Title: DNA-binding protein inhibitor ID-3 (ID3) in Homo sapiens

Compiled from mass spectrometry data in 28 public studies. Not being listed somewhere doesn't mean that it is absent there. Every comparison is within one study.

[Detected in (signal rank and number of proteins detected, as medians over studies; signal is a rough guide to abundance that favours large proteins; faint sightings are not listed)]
  1321N1 cells	#3900 of 11000 (1 study)
  induced pluripotent stem cells	#3700 of 8100 (3 studies, 3400 to 6400)
  coronary artery endothelial cells	#3100 of 4800 (1 study)
  MD55A3 cells	#4000 of 7700 (1 study)
  tumor pericytes	#3900 of 5600 (1 study)
  embryonic stem cells	#4500 of 7200 (1 study)
  IMR-90 cells	#5400 of 8800 (1 study)
  HUVEC	#5900 of 8500 (1 study)

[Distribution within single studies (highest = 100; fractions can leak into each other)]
  BT-549 cells 100, HCC1187 cells 73, SK-BR-3 cells 73, LCC2 cells 62, down to HCC1569 cells 36
  CAL-51 cells 100, MDA-MB-157 cells 75, HCC38 cells 60, SUM149PT cells 51, down to T47D cells 35

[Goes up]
  embryoid bodies vs iPSCs [embryoid bodies differentiated from human hi12 iPSCs vs human hi12 induced pluripotent stem cells]: 1.7× (n=3)
  chronic heat stress 39 °C for 1 day vs 37 °C, wild type [human HEK293T cells]: 2.9× (n=3)
  chronic heat stress 39 °C for 4 days vs 37 °C, wild type [human HEK293T cells]: 1.6× (n=3)
  chronic heat stress 39 °C for 4 days vs 37 °C, Hsp90α knockout [human HEK293T cells]: 2× (n=3)
  MG132 vs DMSO in complete medium [human HEK293T cells]: 6.9× (n=4)
  MG132 vs DMSO in cysteine-free medium [human HEK293T cells]: 27× (n=4)
  MG132 (from 2 h after infection) vs no MG132, in vaccinia virus infection at 12 h [human HFFF-TERT fibroblasts]: 8× (n=3)
  elesclomol with CuCl2 vs vehicle (DMSO) [human HT-1080 fibrosarcoma cells]: 1.9× (n=3)
  8 uM Bortezomib (4 h) vs untreated, proliferative cells [human IMR90 lung fibroblasts]: 8.2× (n=4)
  8 uM Bortezomib (4 h) vs untreated, senescent cells [human IMR90 lung fibroblasts]: quantified only in Senescent + Bortezomib (n=4)
  pitavastatin plus GGPP vs pitavastatin alone, in BRAF-inhibitor resistant cells [human K029A melanoma cells]: 1.8× (n=3)
  oscillatory shear stress vs static [human umbilical vein endothelial cells (HUVEC) cultured under flow or static conditions]: 2.4× (n=4)

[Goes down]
  A. baumannii outer membrane vesicles (100 μg/ml, 3 h) vs PBS [human A549 lung epithelial cells]: 3.1× (n=5)
  14 days of differentiation (PBS) vs undifferentiated [human neural stem cells differentiated in culture for 14 days vs human neural stem cells in culture]: quantified only in undifferentiated (n=3)
  embryoid body differentiation vs undifferentiated stem cells [embryoid bodies differentiated from human HS980 embryonic stem cells vs human HS980 embryonic stem cells]: 1.4× (n=3)
  BRG1 knockout after 8 months vs early time point [human HCT116 colorectal cancer cells]: 1.7× (n=2)
  ferric ammonium citrate vs vehicle [human HEK-293 cells]: 2.7× (n=3)
  narciclasine (24 h) vs DMSO [human HMC3 microglial cells]: quantified only in DMSO control (n=3)
  Ngn2-induced neurons (18 days) vs hiPSCs [human hiPSC-derived Ngn2-induced neurons vs human hiPSCs]: 32× (n=2)
  pitavastatin (24 h) vs DMSO, in BRAF-inhibitor resistant cells [human K029A melanoma cells]: 1.5× (n=3)
  chronic BRAF-inhibitor resistant vs parental, both DMSO-treated [human K029A melanoma cells]: 1.7× (n=3)
  DOT1L inhibitor plus EZH2 inhibitor vs DMSO [human OCI-Ly18 diffuse large B cell lymphoma cells]: 2.1× (n=4)
  hypoxia vs normoxia, both at pH 7.4 [human SW1222 colorectal cancer cells]: 2× (n=3)
  temozolomide for 6 days vs untreated [human U251 glioblastoma cells under continuous temozolomide treatment]: quantified only in Day 0 (n=5)
  laminar vs oscillatory shear stress [human umbilical vein endothelial cells (HUVEC) cultured under flow or static conditions]: 4.1× (n=4)

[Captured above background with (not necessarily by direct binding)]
  TurboID-TRIM52 pull-down vs TurboID-EGFP pull-down, both with epoxomicin [streptavidin pull-downs of biotinylated proteins from human RKO cells expressing TurboID-TRIM52 vs streptavidin pull-downs of biotinylated proteins from human RKO cells expressing TurboID-EGFP]: quantified only in TRIM52 epoxomicin (n=3)

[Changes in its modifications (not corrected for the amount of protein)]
  S5 phosphorylation (Q02535): calcium ionophore-derived EVs (30 min) vs PBS [human HMEC-1 microvascular endothelial cells]: 2× lower (n=3)